== Dry-seed proteins of Arabidopsis thaliana Col-0 overexpressing YFP-AFP2 compared with Col-0 ==

Dry seeds of a transgenic Arabidopsis thaliana Col-0 line overexpressing YFP-tagged AFP2 were compared with untransformed Col-0. AFP2 (ABI5-binding protein 2) is a Ninja-family adaptor. It binds the ABA-responsive transcription factor ABI5 and recruits TOPLESS co-repressors, so raising its level dampens ABA signalling during seed maturation and germination.

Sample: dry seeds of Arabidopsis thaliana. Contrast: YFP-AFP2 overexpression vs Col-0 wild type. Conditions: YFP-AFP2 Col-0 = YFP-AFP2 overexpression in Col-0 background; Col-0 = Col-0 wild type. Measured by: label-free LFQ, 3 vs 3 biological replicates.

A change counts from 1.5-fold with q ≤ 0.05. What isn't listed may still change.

Of 2588 proteins tested, 49 were higher and 30 lower in “YFP-AFP2 Col-0” than in “Col-0”.

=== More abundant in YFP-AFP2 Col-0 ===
• PSAG, Photosystem I reaction center subunit V, chloroplastic; 30-fold, 3/3 agree, q=0.04
• OMT1, Flavone 3'-O-methyltransferase 1; 13-fold, 3/3 agree, q=0.01
• PFP-ALPHA2, Pyrophosphate--fructose 6-phosphate 1-phosphotransferase subunit alpha 2; 9.2-fold, 3/3 agree, q=0.03
• GSTF6/GSTF7, Glutathione S-transferase F6; 8-fold, 3/3 agree, q=0.01
• PSBQ2, Oxygen-evolving enhancer protein 3-2, chloroplastic; 7.6-fold, 3/3 agree, q=0.04
• CYP74A, Allene oxide synthase, chloroplastic; 7.1-fold, 3/3 agree, q=0.02
• At3g05500, REF/SRPP-like protein At3g05500; 6.8-fold, 3/3 agree, q=0.03
• PSAN, Photosystem I reaction center subunit N, chloroplastic; 6.5-fold, 3/3 agree, q=0.01
• AT3G12670.1, embryo defective 2742; 4.9-fold, 3/3 agree, q=0.02
• psaC, Photosystem I iron-sulfur center; 4.6-fold, 3/3 agree, q=0.01
• PFP-BETA1, Pyrophosphate--fructose 6-phosphate 1-phosphotransferase subunit beta 1; 4.3-fold, 3/3 agree, q=0.05
• LHCB5, Chlorophyll a-b binding protein CP26, chloroplastic; 3.6-fold, 3/3 agree, q=0.04
• PDH-E1 ALPHA, Pyruvate dehydrogenase E1 component subunit alpha-3, chloroplastic; 3.4-fold, 3/3 agree, q=0.02
• PKP2, Plastidial pyruvate kinase 2; 3.3-fold, 3/3 agree, q=0.02
• psbA, Photosystem II protein D1; 3.2-fold, 3/3 agree, q=0.04
• AT1G15820.1, light harvesting complex photosystem II subunit 6; 3.1-fold, 3/3 agree, q=0.04
• E1-BETA-2/PDH-E1 BETA, Pyruvate dehydrogenase E1 component subunit beta-3, chloroplastic; 3.1-fold, 3/3 agree, q=0.03
• BCAT3, Branched-chain-amino-acid aminotransferase 3, chloroplastic; 3.1-fold, 3/3 agree, q=0.05
• psaA, Photosystem I P700 chlorophyll a apoprotein A1; 3.1-fold, 3/3 agree, q=0.04
• LACS9, Long chain acyl-CoA synthetase 9, chloroplastic; 3-fold, 3/3 agree, q=0.01
• AHA2, ATPase 2, plasma membrane-type; 3-fold, 3/3 agree, q=0.03
• PSBO2, Oxygen-evolving enhancer protein 1-2, chloroplastic; 2.7-fold, 3/3 agree, q=0.03
• DXR, 1-deoxy-D-xylulose 5-phosphate reductoisomerase, chloroplastic; 2.7-fold, 3/3 agree, q=0.04
• At1g12230, transaldolase; 2.6-fold, 3/3 agree, q=0.04
• At3g08030, Uncharacterized protein At3g08030; 2.5-fold, 3/3 agree, q=0.03
• ATPD, ATP synthase subunit delta, chloroplastic; 2.5-fold, 3/3 agree, q=0.04
• VIPP1, Membrane-associated protein VIPP1, chloroplastic; 2.5-fold, 3/3 agree, q=0.03
• AT4G15396.2, cytochrome P450, family 702, subfamily A, polypeptide 6; 2.5-fold, 3/3 agree, q=0.04
• NSP1, Thiohydroximate-O-sulfate sulfur/sulfate-lyase (nitrile-forming) NSP1; 2.5-fold, 3/3 agree, q=0.04
• PSBO1, Oxygen-evolving enhancer protein 1-1, chloroplastic; 2.3-fold, 3/3 agree, q=0.03
• psbE, Cytochrome b559 subunit alpha; 2.2-fold, 3/3 agree, q=0.04
• CAC3, Acetyl-coenzyme A carboxylase carboxyl transferase subunit alpha, chloroplastic; 2.2-fold, 3/3 agree, q=0.04
• TGG1, Myrosinase 1; 2.1-fold, 3/3 agree, q=0.02
• CP31A, 31 kDa ribonucleoprotein, chloroplastic; 2-fold, 3/3 agree, q=0.04
• S-ACP-DES5, Stearoyl-[acyl-carrier-protein] 9-desaturase 5, chloroplastic; 1.9-fold, 3/3 agree, q=0.04
• atpB, ATP synthase subunit beta, chloroplastic; 1.9-fold, 3/3 agree, q=0.03
• atpA, ATP synthase subunit alpha, chloroplastic; 1.9-fold, 3/3 agree, q=0.04
• FTSH5, ATP-dependent zinc metalloprotease FTSH 5, chloroplastic; 1.8-fold, 3/3 agree, q=0.04
• RPL19A, Large ribosomal subunit protein eL19x; 1.8-fold, 3/3 agree, q=0.04
• MPA1, Puromycin-sensitive aminopeptidase; 1.8-fold, 3/3 agree, q=0.03
• At1g13930, Nodulin-related protein 2; 1.8-fold, 3/3 agree, q=0.04
• CAC2, Biotin carboxylase, chloroplastic; 1.7-fold, 3/3 agree, q=0.04
• KAS2, 3-oxoacyl-[acyl-carrier-protein] synthase II, chloroplastic; 1.7-fold, 3/3 agree, q=0.04
• At3g55800, Sedoheptulose-1,7-bisphosphatase, chloroplastic; 1.7-fold, 3/3 agree, q=0.04
• LACS4, Long chain acyl-CoA synthetase 4; 1.7-fold, 3/3 agree, q=0.04
• EMB3003, Dihydrolipoyllysine-residue acetyltransferase component 5 of pyruvate dehydrogenase complex, chloroplastic; 1.6-fold, 3/3 agree, q=0.04
• CPN60B1, Chaperonin 60 subunit beta 1, chloroplastic; 1.6-fold, 3/3 agree, q=0.04
• TKL-1, Transketolase-1, chloroplastic; 1.6-fold, 3/3 agree, q=0.04

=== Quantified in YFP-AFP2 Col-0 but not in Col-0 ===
• AFP2, Ninja-family protein AFP2; 3/3 replicates

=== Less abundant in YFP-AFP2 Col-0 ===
• At4g13180, Uncharacterized protein; 5.4-fold, 2/2 agree, q=0.02
• SDT, Spermidine sinapoyl-CoA acyltransferase; 4.9-fold, 2/2 agree, q=0.04
• GAMMACA1, Gamma carbonic anhydrase 1, mitochondrial; 3.9-fold, 2/2 agree, q=0.03
• EM6, Em-like protein GEA6; 3.7-fold, 3/3 agree, q=0.04
• HOP3, Hsp70-Hsp90 organizing protein 3; 3.6-fold, 3/3 agree, q=0.03
• HSP17.6B, 17.6 kDa class I heat shock protein 2; 3.5-fold, 2/2 agree, q=0.04
• At5g53895, Uncharacterized protein; 3.5-fold, 3/3 agree, q=0.02
• At5g13850, Nascent polypeptide-associated complex subunit alpha-like protein 3; 3.5-fold, 3/3 agree, q=0.01
• APUM5, Pumilio homolog 5; 3.1-fold, 2/2 agree, q=0.04
• RAB28, Late embryogenesis abundant protein 31; 2.7-fold, 3/3 agree, q=0.04
• At5g07360, Amidase family protein; 2.7-fold, 3/3 agree, q=0.04
• GPX2, Probable glutathione peroxidase 2; 2.6-fold, 2/2 agree, q=0.04
• At4g33740, Myb-like protein X; 2.5-fold, 3/3 agree, q=0.04
• MLP31, MLP-like protein 31; 2.4-fold, 3/3 agree, q=0.04
• At3g18570, Oleosin family protein; 2.3-fold, 3/3 agree, q=0.02
• ChlADR1, NADPH-dependent aldehyde reductase 1, chloroplastic; 2.3-fold, 3/3 agree, q=0.04
• SBT1.4, Subtilisin-like protease SBT1.4; 2.3-fold, 3/3 agree, q=0.04
• FER2, Ferritin-2, chloroplastic; 2.3-fold, 3/3 agree, q=0.04
• RGP1, UDP-arabinopyranose mutase 1; 2.2-fold, 3/3 agree, q=0.04
• HSP70-8, Heat shock 70 kDa protein 8; 2.2-fold, 3/3 agree, q=0.05
• At3g05260, Glucose and ribitol dehydrogenase homolog 2; 2.2-fold, 3/3 agree, q=0.03
• At5g08530, NADH dehydrogenase [ubiquinone] flavoprotein 1, mitochondrial; 2.1-fold, 3/3 agree, q=0.04
• CAT1, Catalase-1; 2.1-fold, 3/3 agree, q=0.04
• At5g01670, At5g01670; 2-fold, 3/3 agree, q=0.03
• AT1G16850.1; 1.9-fold, 3/3 agree, q=0.03
• HSP90-1, Heat shock protein 90-1; 1.9-fold, 3/3 agree, q=0.04
• At1g27990, AT1G27990 protein; 1.9-fold, 3/3 agree, q=0.04
• CYP18-3, Peptidyl-prolyl cis-trans isomerase CYP18-3; 1.6-fold, 3/3 agree, q=0.04
• SMP1, SEED MATURATION PROTEIN 1; 1.6-fold, 3/3 agree, q=0.04
• NSP2, Thiohydroximate-O-sulfate sulfur/sulfate-lyase (nitrile-forming) NSP2; 1.6-fold, 3/3 agree, q=0.04

AFP2 itself is detected in the transgenic seeds but not in Col-0. Photosystem subunits and plastid metabolic enzymes are higher, while several ABA-associated maturation proteins are lower, including the Em protein EM6, the LEA protein RAB28, a small heat shock protein and SMP1. This combination fits weaker ABA signalling with less complete degreening, but it comes from a single transgenic line.